Metabolites identified in stems of uninoculated melon plants (Cucumis melo)

Stems were collected from melon plants grown without bacterial inoculation. They served as controls in a study where other plants were treated with Pseudomonas and Bacillus species. Compounds were named by matching fragment spectra to reference libraries, which captures only part of the stem metabolome.

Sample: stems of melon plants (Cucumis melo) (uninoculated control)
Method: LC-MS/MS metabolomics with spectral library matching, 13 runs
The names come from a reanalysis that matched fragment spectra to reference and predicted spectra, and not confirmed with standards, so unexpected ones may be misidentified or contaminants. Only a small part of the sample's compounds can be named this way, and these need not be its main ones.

Pantothenic acid [seen in 13 of 13 runs]
Citric acid [seen in 11 of 13 runs]
Pinoresinol [seen in 10 of 13 runs]
Spermine [seen in 8 of 13 runs]
N-Acetylproline [seen in 5 of 13 runs]
Dihydroactinidiolide [seen in 2 of 13 runs]
Loliolide [seen in 2 of 13 runs]

Pinoresinol is a lignan formed from coniferyl alcohol, the same pathway that builds lignin, so finding it in stem tissue with lignified vascular cells fits. Spermine is a polyamine found widely in plant tissues.